# Rho GDP dissociation inhibitor alpha (ARHGDIA), Canis lupus [A0A5F4DJ85]

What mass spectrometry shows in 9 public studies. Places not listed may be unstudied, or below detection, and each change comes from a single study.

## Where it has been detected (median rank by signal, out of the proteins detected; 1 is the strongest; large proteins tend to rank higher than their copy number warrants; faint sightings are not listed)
  endothelial colony-forming cells | no. 58 of 7200 (1 study)
  mammary tumor | no. 170 of 2000 (1 study)
  MDCK cells (Canis lupus familiaris with Influenza A virus) | no. 290 of 1300 (1 study)
  SI-6 cells (Canis lupus familiaris with Influenza A virus) | no. 320 of 1300 (1 study)
  cerebrospinal fluid | no. 440 of 1000 (1 study)

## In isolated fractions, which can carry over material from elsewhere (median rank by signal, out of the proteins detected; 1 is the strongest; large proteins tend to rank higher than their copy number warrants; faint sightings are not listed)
  jejunum, mucus | no. 87 of 3500 (1 study)
  ileum, mucus | no. 110 of 3100 (1 study)
  duodenum, mucus | no. 120 of 3300 (1 study)
  proximal colon, mucus | no. 130 of 3200 (1 study)
  distal colon, mucus | no. 160 of 3600 (1 study)
  cecum, mucus | no. 140 of 2700 (1 study)
  MDCK cells, extracellular vesicles | no. 110 of 570 (1 study)
  adipose-derived mesenchymal stem cells, culture medium | no. 130 of 580 (2 studies, 120 to 150)
  cerebrospinal fluid, extracellular vesicles | no. 240 of 1300 (1 study)
  dog uterine stromal cells, extracellular vesicles | no. 510 of 2200 (1 study)

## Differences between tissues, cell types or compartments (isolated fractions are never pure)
  SEC fraction 3 (EV-enriched) vs intact CSF — pooled cerebrospinal fluid from dogs — 4.5-fold higher (n=3)
  SEC fraction 3 vs SEC fraction 5 — pooled cerebrospinal fluid from dogs — 4.5-fold higher (n=3)